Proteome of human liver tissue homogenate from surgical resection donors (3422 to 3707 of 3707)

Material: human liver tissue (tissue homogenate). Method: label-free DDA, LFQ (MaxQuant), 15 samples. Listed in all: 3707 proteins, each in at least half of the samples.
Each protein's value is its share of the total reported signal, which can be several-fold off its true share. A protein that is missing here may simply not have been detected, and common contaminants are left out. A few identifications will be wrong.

| gene name | name | share (ppm) |
| --- | --- | --- |
| TP53RK | EKC/KEOPS complex subunit TP53RK | 3.6 |
| NGEF | Ephexin-1 | 3.6 |
| IGLV3-21 | Immunoglobulin lambda variable 3-21 | 3.6 |
| DDX3Y | ATP-dependent RNA helicase DDX3Y | 3.6 |
| COL5A2 | Collagen alpha-2(V) chain | 3.5 |
| CARD19 | Caspase recruitment domain-containing protein 19 | 3.5 |
| PUS1 | Pseudouridylate synthase 1 homolog | 3.5 |
| SUSD2 | Sushi domain-containing protein 2 | 3.5 |
| PPP4R1 | Serine/threonine-protein phosphatase 4 regulatory subunit 1 | 3.5 |
| SF3A2 | Splicing factor 3A subunit 2 | 3.5 |
| PXN | Paxillin | 3.5 |
| PPP2R5E | Serine/threonine-protein phosphatase 2A 56 kDa regulatory subunit epsilon isoform | 3.5 |
| RBM3 | RNA-binding protein 3 | 3.5 |
| RABGGTB | Geranylgeranyl transferase type-2 subunit beta | 3.5 |
| STAG1/STAG2 | Cohesin subunit SA-1 | 3.5 |
| YBX3 | Y-box-binding protein 3 | 3.5 |
| GRB14 | Growth factor receptor-bound protein 14 | 3.5 |
| TMEM53 | Transmembrane protein 53 | 3.5 |
| LRSAM1 | E3 ubiquitin-protein ligase LRSAM1 | 3.4 |
| TTC7B | Tetratricopeptide repeat protein 7B | 3.4 |
| ASPA | Aspartoacylase | 3.4 |
| TAOK3 | Serine/threonine-protein kinase TAO3 | 3.4 |
| NUB1 | NEDD8 ultimate buster 1 | 3.4 |
| FTO | Alpha-ketoglutarate-dependent dioxygenase FTO | 3.4 |
| PPP4R2 | Serine/threonine-protein phosphatase 4 regulatory subunit 2 | 3.4 |
| ACAP2 | Arf-GAP with coiled-coil, ANK repeat and PH domain-containing protein 2 | 3.4 |
| CIAO2B | Cytosolic iron-sulfur assembly component 2B | 3.4 |
| SLC30A9 | Proton-coupled zinc antiporter SLC30A9, mitochondrial | 3.4 |
| TFB2M | Dimethyladenosine transferase 2, mitochondrial | 3.4 |
| RCC1L | RCC1-like G exchanging factor-like protein | 3.4 |
| PRUNE1 | Exopolyphosphatase PRUNE1 | 3.3 |
| FAM114A2 | Protein FAM114A2 | 3.3 |
| ALPK3 | Alpha-protein kinase 3 | 3.3 |
| LYVE1 | Lymphatic vessel endothelial hyaluronic acid receptor 1 | 3.3 |
| CSTF1 | Cleavage stimulation factor subunit 1 | 3.3 |
| GOLPH3 | Golgi phosphoprotein 3 | 3.3 |
| COMMD7 | COMM domain-containing protein 7 | 3.3 |
| ERI3 | ERI1 exoribonuclease 3 | 3.3 |
| ALG11 | GDP-Man:Man(3)GlcNAc(2)-PP-Dol alpha-1,2-mannosyltransferase | 3.3 |
| ENTPD8 | Ectonucleoside triphosphate diphosphohydrolase 8 | 3.3 |
| TAX1BP3 | Tax1-binding protein 3 | 3.2 |
| MAP2K3 | Dual specificity mitogen-activated protein kinase kinase 3 | 3.2 |
| TMBIM1 | Protein lifeguard 3 | 3.2 |
| RBMXL1 | RNA binding motif protein, X-linked-like-1 | 3.2 |
| RPF2 | Ribosome production factor 2 homolog | 3.2 |
| COMMD1 | COMM domain-containing protein 1 | 3.2 |
| CNNM3 | Metal transporter CNNM3 | 3.2 |
| VKORC1 | Vitamin K epoxide reductase complex subunit 1 | 3.2 |
| VTI1B | Vesicle transport through interaction with t-SNAREs homolog 1B | 3.2 |
| SPNS1 | Protein spinster homolog 1 | 3.2 |
| MRPL15 | Large ribosomal subunit protein uL15m | 3.2 |
| CMC2 | COX assembly mitochondrial protein 2 homolog | 3.2 |
| PALS2 | Protein PALS2 | 3.2 |
| GM2A | Ganglioside GM2 activator | 3.1 |
| PALLD | Palladin | 3.1 |
| ARAP1 | Arf-GAP with Rho-GAP domain, ANK repeat and PH domain-containing protein 1 | 3.1 |
| SH2D4A | SH2 domain-containing protein 4A | 3.1 |
| TOR1B | Torsin-1B | 3.1 |
| RRP12 | RRP12-like protein | 3.1 |
| HSD17B14 | L-fucose dehydrogenase | 3.1 |
| VPS13C | Intermembrane lipid transfer protein VPS13C | 3.1 |
| LSM14A | Protein LSM14 homolog A | 3.1 |
| NCEH1 | Neutral cholesterol ester hydrolase 1 | 3.1 |
| CERT1 | Ceramide transfer protein | 3.1 |
| CYP39A1 | 24-hydroxycholesterol 7-alpha-hydroxylase | 3.1 |
| LGALS8 | Galectin-8 | 3 |
| RAB9A | Ras-related protein Rab-9A | 3 |
| STAM | Signal transducing adapter molecule 1 | 3 |
| STK10 | Serine/threonine-protein kinase 10 | 3 |
| PLBD1 | Phospholipase B-like 1 | 3 |
| BPNT2 | Golgi-resident adenosine 3',5'-bisphosphate 3'-phosphatase | 3 |
| ERGIC2 | Endoplasmic reticulum-Golgi intermediate compartment protein 2 | 3 |
| RPP25L | Ribonuclease P protein subunit p25-like protein | 3 |
| UBA3 | NEDD8-activating enzyme E1 catalytic subunit | 3 |
| CCDC124 | Coiled-coil domain-containing protein 124 | 3 |
| TMTC3 | Protein O-mannosyl-transferase TMTC3 | 3 |
| RHCE/RHD | Blood group Rh(CE) polypeptide | 3 |
| NCF1/NCF1C/NCF1B | Neutrophil cytosol factor 1 | 3 |
| FIP1L1 | Pre-mRNA 3'-end-processing factor FIP1 | 3 |
| RAD21 | Double-strand-break repair protein rad21 homolog | 3 |
| DIO1 | Type I iodothyronine deiodinase | 3 |
| OSBPL8 | Oxysterol-binding protein-related protein 8 | 3 |
| INTS1 | Integrator complex subunit 1 | 3 |
| PPFIA1 | Liprin-alpha-1 | 2.9 |
| SAA1 | Serum amyloid A-1 protein | 2.9 |
| THG1L | Probable tRNA(His) guanylyltransferase | 2.9 |
| PRKAR2B | cAMP-dependent protein kinase type II-beta regulatory subunit | 2.9 |
| ABHD5 | 1-acylglycerol-3-phosphate O-acyltransferase ABHD5 | 2.9 |
| SCYL2 | SCY1-like protein 2 | 2.9 |
| RNF14 | E3 ubiquitin-protein ligase RNF14 | 2.9 |
| GOPC | Golgi-associated PDZ and coiled-coil motif-containing protein | 2.9 |
| TMEM177 | Transmembrane protein 177 | 2.8 |
| SMPD1 | Sphingomyelin phosphodiesterase | 2.8 |
| ABHD12 | Lysophosphatidylserine lipase ABHD12 | 2.8 |
| ORMDL2/ORMDL1 | ORM1-like protein 2 | 2.8 |
| GPLD1 | Phosphatidylinositol-glycan-specific phospholipase D | 2.8 |
| SLC17A5 | Sialin | 2.8 |
| MRPL14 | Large ribosomal subunit protein uL14m | 2.8 |
| STING1 | Stimulator of interferon genes protein | 2.8 |
| RWDD1 | RWD domain-containing protein 1 | 2.8 |
| FOLR2 | Folate receptor beta | 2.8 |
| SMIM12 | Small integral membrane protein 12 | 2.8 |
| ABCG8 | ATP-binding cassette sub-family G member 8 | 2.8 |
| TTC9C | Tetratricopeptide repeat protein 9C | 2.8 |
| ALG9 | Alpha-1,2-mannosyltransferase ALG9 | 2.7 |
| ABHD2 | Monoacylglycerol lipase ABHD2 | 2.7 |
| PPM1G | Protein phosphatase 1G | 2.7 |
| DCTN6 | Dynactin subunit 6 | 2.7 |
| MYCBP | c-Myc-binding protein | 2.7 |
| POLR2H | DNA-directed RNA polymerases I, II, and III subunit RPABC3 | 2.7 |
| YY1 | Transcriptional repressor protein YY1 | 2.7 |
| CHP1 | Calcineurin B homologous protein 1 | 2.7 |
| POLDIP3 | Polymerase delta-interacting protein 3 | 2.7 |
| SGTA | Small glutamine-rich tetratricopeptide repeat-containing protein alpha | 2.7 |
| OSGEPL1 | tRNA N6-adenosine threonylcarbamoyltransferase, mitochondrial | 2.7 |
| DERL2 | Derlin-2 | 2.6 |
| CHMP1A | Charged multivesicular body protein 1a | 2.6 |
| PSMG1 | Proteasome assembly chaperone 1 | 2.6 |
| EXOC7 | Exocyst complex component 7 | 2.6 |
| TTC1 | Tetratricopeptide repeat protein 1 | 2.6 |
| MAP2K4 | Dual specificity mitogen-activated protein kinase kinase 4 | 2.6 |
| SPG21 | Maspardin | 2.6 |
| UBQLN4 | Ubiquilin-4 | 2.6 |
| HEATR5B | HEAT repeat-containing protein 5B | 2.6 |
| MISP3 | Uncharacterized protein MISP3 | 2.6 |
| HEPACAM | Hepatic and glial cell adhesion molecule | 2.6 |
| MRPL13 | Large ribosomal subunit protein uL13m | 2.6 |
| DDX27 | Probable ATP-dependent RNA helicase DDX27 | 2.6 |
| XPO4 | Exportin-4 | 2.6 |
| SLC2A14/SLC2A3 | Solute carrier family 2, facilitated glucose transporter member 14 | 2.6 |
| RRM2B | Ribonucleoside-diphosphate reductase subunit M2 B | 2.6 |
| GEMIN5 | Gem-associated protein 5 | 2.6 |
| THAP4 | Peroxynitrite isomerase THAP4 | 2.6 |
| PDK2 | [Pyruvate dehydrogenase (acetyl-transferring)] kinase isozyme 2, mitochondrial | 2.6 |
| ACOT8 | Acyl-coenzyme A thioesterase 8 | 2.5 |
| PPFIBP2 | Liprin-beta-2 | 2.5 |
| DCTPP1 | dCTP pyrophosphatase 1 | 2.5 |
| USP39 | Ubiquitin carboxyl-terminal hydrolase 39 | 2.5 |
| HTATSF1 | 17S U2 SnRNP complex component HTATSF1 | 2.5 |
| UBE2G2 | Ubiquitin-conjugating enzyme E2 G2 | 2.5 |
| FAS | Tumor necrosis factor receptor superfamily member 6 | 2.5 |
| SMAD2 | Mothers against decapentaplegic homolog 2 | 2.5 |
| PIGS | GPI-anchor transamidase component PIGS | 2.5 |
| NUP50 | Nuclear pore complex protein Nup50 | 2.5 |
| B3GAT3 | Galactosylgalactosylxylosylprotein 3-beta-glucuronosyltransferase 3 | 2.5 |
| C4BPB | C4b-binding protein beta chain | 2.5 |
| EGLN1 | Egl nine homolog 1 | 2.5 |
| EMC2 | ER membrane protein complex subunit 2 | 2.5 |
| HLA-E | HLA class I histocompatibility antigen, alpha chain E | 2.5 |
| GOLGA3 | Golgin subfamily A member 3 | 2.5 |
| FBLN2 | Fibulin-2 | 2.5 |
| NELFB | Negative elongation factor B | 2.5 |
| TUBB6 | Tubulin beta-6 chain | 2.4 |
| TIMM17B | Mitochondrial import inner membrane translocase subunit Tim17-B | 2.4 |
| ADA2 | Adenosine deaminase 2 | 2.4 |
| PPIH | Peptidyl-prolyl cis-trans isomerase H | 2.4 |
| HOOK3 | Protein Hook homolog 3 | 2.4 |
| TRIP12 | E3 ubiquitin-protein ligase TRIP12 | 2.4 |
| RAB3GAP1 | Rab3 GTPase-activating protein catalytic subunit | 2.4 |
| TOMM20 | Mitochondrial import receptor subunit TOM20 homolog | 2.3 |
| GSTA4 | Glutathione S-transferase A4 | 2.3 |
| VAMP7 | Vesicle-associated membrane protein 7 | 2.3 |
| EXOC5 | Exocyst complex component 5 | 2.3 |
| SLC44A2 | Choline transporter-like protein 2 | 2.3 |
| RRP1 | Ribosomal RNA processing protein 1 homolog A | 2.3 |
| FADD | FAS-associated death domain protein | 2.3 |
| GGA1 | ADP-ribosylation factor-binding protein GGA1 | 2.3 |
| MRE11 | Double-strand break repair protein MRE11 | 2.3 |
| OSBPL11 | Oxysterol-binding protein-related protein 11 | 2.3 |
| IGFBP1 | Insulin-like growth factor-binding protein 1 | 2.2 |
| HAT1 | Histone acetyltransferase type B catalytic subunit | 2.2 |
| PRPF4 | U4/U6 small nuclear ribonucleoprotein Prp4 | 2.2 |
| RALGAPA2 | Ral GTPase-activating protein subunit alpha-2 | 2.2 |
| CHMP2B | Charged multivesicular body protein 2b | 2.2 |
| TUBB1 | Tubulin beta-1 chain | 2.2 |
| GRSF1 | G-rich sequence factor 1 | 2.2 |
| CTBS | Di-N-acetylchitobiase | 2.2 |
| TGFB1I1 | Transforming growth factor beta-1-induced transcript 1 protein | 2.2 |
| KIF1C | Kinesin-like protein KIF1C | 2.2 |
| PTK2 | Focal adhesion kinase 1 | 2.2 |
| FMR1 | Fragile X messenger ribonucleoprotein 1 | 2.2 |
| PARS2 | Probable proline--tRNA ligase, mitochondrial | 2.2 |
| ALG14 | UDP-N-acetylglucosamine transferase subunit ALG14 | 2.2 |
| SDC4 | Syndecan-4 | 2.1 |
| DICER1 | Endoribonuclease Dicer | 2.1 |
| SLC30A5 | Proton-coupled zinc antiporter SLC30A5 | 2.1 |
| GP1BA | Platelet glycoprotein Ib alpha chain | 2.1 |
| MRPS35 | Small ribosomal subunit protein mS35 | 2.1 |
| MAP3K20 | Mitogen-activated protein kinase kinase kinase 20 | 2.1 |
| UNC93B1 | Protein unc-93 homolog B1 | 2.1 |
| NOC2L | Nucleolar complex protein 2 homolog | 2.1 |
| TRAPPC8 | Trafficking protein particle complex subunit 8 | 2 |
| SCAMP1 | Secretory carrier-associated membrane protein 1 | 2 |
| SRD5A1 | 3-oxo-5-alpha-steroid 4-dehydrogenase 1 | 2 |
| CMTM6 | CKLF-like MARVEL transmembrane domain-containing protein 6 | 2 |
| PLCB3 | 1-phosphatidylinositol 4,5-bisphosphate phosphodiesterase beta-3 | 2 |
| TIMM23/TIMM23B | Mitochondrial import inner membrane translocase subunit Tim23 | 2 |
| TUBB4A | Tubulin beta-4A chain | 2 |
| UBE3C | Ubiquitin-protein ligase E3C | 2 |
| TNPO2 | Transportin-2 | 2 |
| UQCC1 | Ubiquinol-cytochrome c reductase complex assembly factor 1 | 1.9 |
| ARVCF | Splicing regulator ARVCF | 1.9 |
| SLC35E1 | Solute carrier family 35 member E1 | 1.9 |
| HSPA13 | Heat shock 70 kDa protein 13 | 1.9 |
| UPF2 | Regulator of nonsense transcripts 2 | 1.9 |
| PDK4 | [Pyruvate dehydrogenase (acetyl-transferring)] kinase isozyme 4, mitochondrial | 1.9 |
| NFIA | Nuclear factor 1 A-type | 1.9 |
| ITGA6 | Integrin alpha-6 | 1.9 |
| DPYSL3 | Dihydropyrimidinase-related protein 3 | 1.9 |
| APOA5 | Apolipoprotein A-V | 1.9 |
| MRPL48 | Large ribosomal subunit protein mL48 | 1.9 |
| TTC39B | Tetratricopeptide repeat protein 39B | 1.9 |
| POLR2E | DNA-directed RNA polymerases I, II, and III subunit RPABC1 | 1.9 |
| GPD2 | Glycerol-3-phosphate dehydrogenase, mitochondrial | 1.9 |
| FAM185A | Protein FAM185A | 1.9 |
| TRIM26 | Tripartite motif-containing protein 26 | 1.9 |
| MRPS7 | Small ribosomal subunit protein uS7m | 1.9 |
| LRRC25 | Leucine-rich repeat-containing protein 25 | 1.9 |
| PROX1 | Prospero homeobox protein 1 | 1.8 |
| GRIPAP1 | GRIP1-associated protein 1 | 1.8 |
| PEX13 | Peroxisomal membrane protein PEX13 | 1.8 |
| COBL | Protein cordon-bleu | 1.8 |
| WDR18 | WD repeat-containing protein 18 | 1.8 |
| IRF6 | Interferon regulatory factor 6 | 1.8 |
| SYMPK | Symplekin | 1.8 |
| SGSH | N-sulphoglucosamine sulphohydrolase | 1.8 |
| IGKC | Immunoglobulin kappa constant | 1.8 |
| EXOC2 | Exocyst complex component 2 | 1.8 |
| HMGCR | 3-hydroxy-3-methylglutaryl-coenzyme A reductase | 1.7 |
| AIDA | Axin interactor, dorsalization-associated protein | 1.7 |
| DOCK2 | Dedicator of cytokinesis protein 2 | 1.7 |
| N4BP2L1 | NEDD4-binding protein 2-like 1 | 1.7 |
| ZRANB2 | Zinc finger Ran-binding domain-containing protein 2 | 1.6 |
| CRP | C-reactive protein | 1.6 |
| GP1BB | Platelet glycoprotein Ib beta chain | 1.6 |
| COX11 | Cytochrome c oxidase assembly protein COX11, mitochondrial | 1.5 |
| CYP4F22 | Ultra-long-chain fatty acid omega-hydroxylase | 1.5 |
| RAB43 | Ras-related protein Rab-43 | 1.5 |
| RCSD1 | CapZ-interacting protein | 1.5 |
| THOC6 | THO complex subunit 6 | 1.5 |
| SERF2 | Small EDRK-rich factor 2 | 1.5 |
| RALGPS2 | Ras-specific guanine nucleotide-releasing factor RalGPS2 | 1.5 |
| C19orf25 | UPF0449 protein C19orf25 | 1.5 |
| CNOT3 | CCR4-NOT transcription complex subunit 3 | 1.5 |
| VIPAS39 | Spermatogenesis-defective protein 39 homolog | 1.5 |
| MFAP4 | Microfibril-associated glycoprotein 4 | 1.5 |
| RXRA | Retinoic acid receptor RXR-alpha | 1.4 |
| GRTP1 | Growth hormone-regulated TBC protein 1 | 1.4 |
| OSBPL9 | Oxysterol-binding protein-related protein 9 | 1.4 |
| SLC12A7 | Solute carrier family 12 member 7 | 1.4 |
| CMA1 | Chymase | 1.4 |
| CMC1 | COX assembly mitochondrial protein homolog | 1.4 |
| PDE2A | cGMP-dependent 3',5'-cyclic phosphodiesterase | 1.4 |
| TRAM2 | Translocating chain-associated membrane protein 2 | 1.4 |
| FAM151A | Protein FAM151A | 1.3 |
| SPHK2 | Sphingosine kinase 2 | 1.3 |
| CNOT9 | CCR4-NOT transcription complex subunit 9 | 1.3 |
| NMD3 | 60S ribosomal export protein NMD3 | 1.3 |
| SNCG | Gamma-synuclein | 1.3 |
| SNTB2 | Beta-2-syntrophin | 1.3 |
| UBE2J1 | Ubiquitin-conjugating enzyme E2 J1 | 1.3 |
| UBAC2 | Ubiquitin-associated domain-containing protein 2 | 1.3 |
| VCPIP1 | Deubiquitinating protein VCPIP1 | 1.3 |
| MCM7 | DNA replication licensing factor MCM7 | 1.3 |
| GBA2 | Non-lysosomal glucosylceramidase | 1.3 |
| RPIA | Ribose-5-phosphate isomerase | 1.3 |
| QRICH1 | Transcriptional regulator QRICH1 | 1.2 |
| HNF4A | Hepatocyte nuclear factor 4-alpha | 1.2 |
| MET | Hepatocyte growth factor receptor | 1.2 |
| CTIF | CBP80/20-dependent translation initiation factor | 1.2 |
| NCF2/ZKSCAN8 | Neutrophil cytosol factor 2 | 1.1 |
| SLC4A1AP | Kanadaptin | 1.1 |
| MRPL28 | Large ribosomal subunit protein bL28m | 1.1 |
| WFS1 | Wolframin | 1.1 |
| NEK7 | Serine/threonine-protein kinase Nek7 | 1.1 |
| CDC42EP1 | Cdc42 effector protein 1 | 1 |
| ARSB | Arylsulfatase B | 0.97 |
| COG1 | Conserved oligomeric Golgi complex subunit 1 | 0.92 |
| PTTG1IP | Pituitary tumor-transforming gene 1 protein-interacting protein | 0.88 |
| PPP1R18 | Phostensin | 0.83 |
| CEMIP2 | Cell surface hyaluronidase CEMIP2 | 0.83 |
| NIBAN1 | Protein Niban 1 | 0.81 |
| RABAC1 | Prenylated Rab acceptor protein 1 | 0.8 |
| THOC2 | THO complex subunit 2 | 0.8 |
| DNAJB9 | DnaJ homolog subfamily B member 9 | 0.54 |
| CAMSAP1 | Calmodulin-regulated spectrin-associated protein 1 | 0.38 |